Title: GLYMA_14G219300 (Tubulin beta chain) in Glycine max

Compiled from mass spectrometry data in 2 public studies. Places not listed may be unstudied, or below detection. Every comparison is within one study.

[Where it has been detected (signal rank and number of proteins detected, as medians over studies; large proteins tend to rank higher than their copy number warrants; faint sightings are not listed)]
• radicle; #80 of 3100 (1 study)
• leaf (Glycine max with Tetranychus urticae); #440 of 840 (1 study)

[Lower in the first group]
• radicles of germinating soybean seeds | 50 mM CaCl2 vs water | 2.6x (n=3)